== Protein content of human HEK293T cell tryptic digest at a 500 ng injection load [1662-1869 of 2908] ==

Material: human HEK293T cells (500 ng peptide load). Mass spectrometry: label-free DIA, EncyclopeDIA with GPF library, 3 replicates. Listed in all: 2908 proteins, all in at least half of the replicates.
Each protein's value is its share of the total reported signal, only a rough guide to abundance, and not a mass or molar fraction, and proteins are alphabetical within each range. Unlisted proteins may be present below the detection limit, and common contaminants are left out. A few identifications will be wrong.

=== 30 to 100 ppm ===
gene,protein id,protein
ABCC1,P33527,Multidrug resistance-associated protein 1
ABI2,Q9NYB9,Abl interactor 2
ACAA2,P42765,"3-ketoacyl-CoA thiolase, mitochondrial"
ADGRL2,O95490,Adhesion G protein-coupled receptor L2
AGO2,Q9UKV8,Protein argonaute-2
AHCTF1,Q8WYP5,Protein ELYS
AHCYL1,O43865,S-adenosylhomocysteine hydrolase-like protein 1
AKAP1,Q92667,"A-kinase anchor protein 1, mitochondrial"
ANAPC7,Q9UJX3,Anaphase-promoting complex subunit 7
ANKFY1,Q9P2R3,Rabankyrin-5
AP1S2,P56377,AP-1 complex subunit sigma-2
APPL1,Q9UKG1,DCC-interacting protein 13-alpha
ARFGAP1,Q8N6T3,ADP-ribosylation factor GTPase-activating protein 1
ARHGAP35,Q9NRY4,Rho GTPase-activating protein 35
ARHGAP5,Q13017,Rho GTPase-activating protein 5
ASCC3,Q8N3C0,Activating signal cointegrator 1 complex subunit 3
ATF7IP,Q6VMQ6,Activating transcription factor 7-interacting protein 1
ATG3,Q9NT62,Ubiquitin-like-conjugating enzyme ATG3
ATG5,Q9H1Y0,Autophagy protein 5
BCKDHA,P12694,"2-oxoisovalerate dehydrogenase subunit alpha, mitochondrial"
BDH2,Q9BUT1,Dehydrogenase/reductase SDR family member 6
BRCA1,P38398,Breast cancer type 1 susceptibility protein
BRD3,Q15059,Bromodomain-containing protein 3
BYSL,Q13895,Bystin
CAST,P20810,Calpastatin
CBR3,O75828,Carbonyl reductase [NADPH] 3
CCDC12,Q8WUD4,Coiled-coil domain-containing protein 12
CD2AP,Q9Y5K6,CD2-associated protein
CDC42BPA,Q5VT25,Serine/threonine-protein kinase MRCK alpha
CDK1,P06493,Cyclin-dependent kinase 1
CFAP298,P57076,Cilia- and flagella-associated protein 298
CLTCL1,P53675,Clathrin heavy chain 2
CPSF3,Q9UKF6,Cleavage and polyadenylation specificity factor subunit 3
CRLF3,Q8IUI8,Cytokine receptor-like factor 3
CTDSPL2,Q05D32,CTD small phosphatase-like protein 2
CTTNBP2NL,Q9P2B4,CTTNBP2 N-terminal-like protein
CUL1,Q13616,Cullin-1
CUL2,Q13617,Cullin-2
DCP1B,Q8IZD4,mRNA-decapping enzyme 1B
DCPS,Q96C86,m7GpppX diphosphatase
DDX10,Q13206,Probable ATP-dependent RNA helicase DDX10
DENND4C,Q5VZ89,DENN domain-containing protein 4C
DERA,Q9Y315,Deoxyribose-phosphate aldolase
DHRS3,O75911,Short-chain dehydrogenase/reductase 3
DHX37,Q8IY37,Probable ATP-dependent RNA helicase DHX37
DHX38,Q92620,Pre-mRNA-splicing factor ATP-dependent RNA helicase PRP16
DHX40,Q8IX18,Probable ATP-dependent RNA helicase DHX40
DUSP3,P51452,Dual specificity protein phosphatase 3
DXO,O77932,Decapping and exoribonuclease protein
ECI2,O75521,Enoyl-CoA delta isomerase 2
EEFSEC,P57772,Selenocysteine-specific elongation factor
EIF2B4,Q9UI10,Translation initiation factor eIF2B subunit delta
ELF2,Q15723,ETS-related transcription factor Elf-2
ERC1,Q8IUD2,ELKS/Rab6-interacting/CAST family member 1
FAM120B,Q96EK7,Constitutive coactivator of peroxisome proliferator-activated receptor gamma
FDFT1,P37268,Squalene synthase
GCC2,Q8IWJ2,GRIP and coiled-coil domain-containing protein 2
GLS,O94925,"Glutaminase kidney isoform, mitochondrial"
GMNN,O75496,Geminin
GNE,Q9Y223,Bifunctional UDP-N-acetylglucosamine 2-epimerase/N-acetylmannosamine kinase
GNPAT,O15228,Dihydroxyacetone phosphate acyltransferase
GNPNAT1,Q96EK6,Glucosamine 6-phosphate N-acetyltransferase
GNS,P15586,N-acetylglucosamine-6-sulfatase
GPATCH8,Q9UKJ3,G patch domain-containing protein 8
GPS1,Q13098,COP9 signalosome complex subunit 1
GTF3C2,Q8WUA4,General transcription factor 3C polypeptide 2
HAUS3,Q68CZ6,HAUS augmin-like complex subunit 3
HAUS4,Q9H6D7,HAUS augmin-like complex subunit 4
HERC2,O95714,E3 ubiquitin-protein ligase HERC2
HIP1R,O75146,Huntingtin-interacting protein 1-related protein
HPF1,Q9NWY4,Histone PARylation factor 1
HSPA14,Q0VDF9,Heat shock 70 kDa protein 14
INTS13,Q9NVM9,Integrator complex subunit 13
ISCU,Q9H1K1,Iron-sulfur cluster assembly enzyme ISCU
ITPA,Q9BY32,Inosine triphosphate pyrophosphatase
KIF23,Q02241,Kinesin-like protein KIF23
KRR1,Q13601,KRR1 small subunit processome component homolog
LMO7,Q8WWI1,LIM domain only protein 7
LNPEP,Q9UIQ6,Leucyl-cystinyl aminopeptidase
LRP1,Q07954,Prolow-density lipoprotein receptor-related protein 1
LRRC59,Q96AG4,Leucine-rich repeat-containing protein 59
LRRC8C,Q8TDW0,Volume-regulated anion channel subunit LRRC8C
LRRFIP2,Q9Y608,Leucine-rich repeat flightless-interacting protein 2
LSM14B,Q9BX40,Protein LSM14 homolog B
LSS,P48449,Lanosterol synthase
MANF,P55145,Mesencephalic astrocyte-derived neurotrophic factor
MAP4K5,Q9Y4K4,Mitogen-activated protein kinase kinase kinase kinase 5
MAP7D1,Q3KQU3,MAP7 domain-containing protein 1
MCTS1,Q9ULC4,Malignant T-cell-amplified sequence 1
MEAK7,Q6P9B6,MTOR-associated protein MEAK7
METTL13,Q8N6R0,eEF1A lysine and N-terminal methyltransferase
MGST1,P10620,Microsomal glutathione S-transferase 1
MINPP1,Q9UNW1,Multiple inositol polyphosphate phosphatase 1
MORC3,Q14149,MORC family CW-type zinc finger protein 3
MORF4L2,Q15014,Mortality factor 4-like protein 2
MPRIP,Q6WCQ1,Myosin phosphatase Rho-interacting protein
MPZL1,O95297,Myelin protein zero-like protein 1
MRPL46,Q9H2W6,Large ribosomal subunit protein mL46
MRPS18B,Q9Y676,Small ribosomal subunit protein mS40
MSH2,P43246,DNA mismatch repair protein Msh2
MYH14,Q7Z406,Myosin-14
MYO1B,O43795,Unconventional myosin-Ib
NAPG,Q99747,Gamma-soluble NSF attachment protein
NBN,O60934,Nibrin
NCAPH,Q15003,Condensin complex subunit 2
NCKAP1,Q9Y2A7,Nck-associated protein 1
NCS1,P62166,Neuronal calcium sensor 1
NDC80,O14777,Kinetochore protein NDC80 homolog
NDUFAF7,Q7L592,"Protein arginine methyltransferase NDUFAF7, mitochondrial"
NELFE,P18615,Negative elongation factor E
NGLY1,Q96IV0,Peptide-N(4)-(N-acetyl-beta-glucosaminyl)asparagine amidase
NHLRC2,Q8NBF2,NHL repeat-containing protein 2
NIPBL,Q6KC79,Nipped-B-like protein
NLE1,Q9NVX2,Notchless protein homolog 1
NOA1,Q8NC60,Nitric oxide-associated protein 1
NRAS,P01111,GTPase NRas
NSDHL,Q15738,"Sterol-4-alpha-carboxylate 3-dehydrogenase, decarboxylating"
NT5C3A,Q9H0P0,Cytosolic 5'-nucleotidase 3A
NUDT4B/NUDT4,A0A024RBG1,Diphosphoinositol polyphosphate phosphohydrolase NUDT4B
NUP50,Q9UKX7,Nuclear pore complex protein Nup50
OBSL1,O75147,Obscurin-like protein 1
OPA1,O60313,"Dynamin-like GTPase OPA1, mitochondrial"
PAK1,Q13153,Serine/threonine-protein kinase PAK 1
PDCL3,Q9H2J4,Phosducin-like protein 3
PDS5B,Q9NTI5,Sister chromatid cohesion protein PDS5 homolog B
PFDN4,Q9NQP4,Prefoldin subunit 4
PFKFB2,O60825,"6-phosphofructo-2-kinase/fructose-2,6-bisphosphatase 2"
PGM3,O95394,Phosphoacetylglucosamine mutase
PHIP,Q8WWQ0,PH-interacting protein
PHKB,Q93100,Phosphorylase b kinase regulatory subunit beta
PI4KB,Q9UBF8,Phosphatidylinositol 4-kinase beta
PLOD1,Q02809,"Procollagen-lysine,2-oxoglutarate 5-dioxygenase 1"
PLXNB2,O15031,Plexin-B2
POFUT1,Q9H488,GDP-fucose protein O-fucosyltransferase 1
POLA1,P09884,DNA polymerase alpha catalytic subunit
POLR1B,Q9H9Y6,DNA-directed RNA polymerase I subunit RPA2
POLR2D,O15514,DNA-directed RNA polymerase II subunit RPB4
POLR2M,Q6EEV4,"DNA-directed RNA polymerase II subunit GRINL1A, isoforms 4/5"
PPM1B,O75688,Protein phosphatase 1B
PPOX,P50336,Protoporphyrinogen oxidase
PPP6R1,Q9UPN7,Serine/threonine-protein phosphatase 6 regulatory subunit 1
PRKRA,O75569,Interferon-inducible double-stranded RNA-dependent protein kinase activator A
PRKRIP1,Q9H875,PRKR-interacting protein 1
PRPF31,Q8WWY3,U4/U6 small nuclear ribonucleoprotein Prp31
PRPF38A,Q8NAV1,Pre-mRNA-splicing factor 38A
PRRC2C,Q9Y520,Protein PRRC2C
PSMB5,P28074,Proteasome subunit beta type-5
PSME3,P61289,Proteasome activator complex subunit 3
PSMG3,Q9BT73,Proteasome assembly chaperone 3
PTCD1,O75127,"Pentatricopeptide repeat-containing protein 1, mitochondrial"
PTK7,Q13308,Inactive tyrosine-protein kinase 7
PYGB,P11216,"Glycogen phosphorylase, brain form"
RAB2A,P61019,Ras-related protein Rab-2A
RAB3GAP1,Q15042,Rab3 GTPase-activating protein catalytic subunit
RABEP1,Q15276,Rab GTPase-binding effector protein 1
RABL6,Q3YEC7,Rab-like protein 6
RAD51AP1,Q96B01,RAD51-associated protein 1
RAD54L2,Q9Y4B4,Helicase ARIP4
RAP1GDS1,P52306,Rap1 GTPase-GDP dissociation stimulator 1
RBBP7,Q16576,Histone-binding protein RBBP7
RBM12B,Q8IXT5,RNA-binding protein 12B
RFC1,P35251,Replication factor C subunit 1
RHOG,P84095,Rho-related GTP-binding protein RhoG
RHOT2,Q8IXI1,Mitochondrial Rho GTPase 2
RIOX2,Q8IUF8,Ribosomal oxygenase 2
RNF114,Q9Y508,E3 ubiquitin-protein ligase RNF114
RPL22L1,Q6P5R6,Ribosomal protein eL22-like
RPS19BP1,Q86WX3,Active regulator of SIRT1
RPTOR,Q8N122,Regulatory-associated protein of mTOR
RRP8,O43159,Ribosomal RNA-processing protein 8
RTF1,Q92541,RNA polymerase-associated protein RTF1 homolog
SACM1L,Q9NTJ5,Phosphatidylinositol-3-phosphatase SAC1
SCRIB,Q14160,Protein scribble homolog
SDF2L1,Q9HCN8,Stromal cell-derived factor 2-like protein 1
SEPTIN10,Q9P0V9,Septin-10
SLAIN2,Q9P270,SLAIN motif-containing protein 2
SLC25A22,Q9H936,Mitochondrial glutamate carrier 1
SLK,Q9H2G2,STE20-like serine/threonine-protein kinase
SNX1,Q13596,Sorting nexin-1
SRGAP2,O75044,SLIT-ROBO Rho GTPase-activating protein 2
SRPRA,P08240,Signal recognition particle receptor subunit alpha
STX4,Q12846,Syntaxin-4
SUGP2,Q8IX01,SURP and G-patch domain-containing protein 2
SYNE2,Q8WXH0,Nesprin-2
TBC1D13,Q9NVG8,TBC1 domain family member 13
TCERG1,O14776,Transcription elongation regulator 1
TFRC,P02786,Transferrin receptor protein 1
TK1,P04183,"Thymidine kinase, cytosolic"
TMED8,Q6PL24,Protein TMED8
TMEM237,Q96Q45,Transmembrane protein 237
TNRC6B,Q9UPQ9,Trinucleotide repeat-containing gene 6B protein
TPD52,P55327,Tumor protein D52
TRAF2,Q12933,TNF receptor-associated factor 2
TRIP10,Q15642,Cdc42-interacting protein 4
TRMT1,Q9NXH9,tRNA (guanine(26)-N(2))-dimethyltransferase
UAP1,Q16222,UDP-N-acetylhexosamine pyrophosphorylase
UBE3A,Q05086,Ubiquitin-protein ligase E3A
UBR7,Q8N806,Putative E3 ubiquitin-protein ligase UBR7
UFSP2,Q9NUQ7,Ufm1-specific protease 2
UMPS,P11172,Uridine 5'-monophosphate synthase
USP11,P51784,Ubiquitin carboxyl-terminal hydrolase 11
VWA8,A3KMH1,von Willebrand factor A domain-containing protein 8
WTAP,Q15007,Pre-mRNA-splicing regulator WTAP
YJ005,Q6ZSR9,Uncharacterized protein FLJ45252
ZBTB21,Q9ULJ3,Zinc finger and BTB domain-containing protein 21
ZCCHC8,Q6NZY4,Zinc finger CCHC domain-containing protein 8
ZMYM4,Q5VZL5,Zinc finger MYM-type protein 4
ZZEF1,O43149,Zinc finger ZZ-type and EF-hand domain-containing protein 1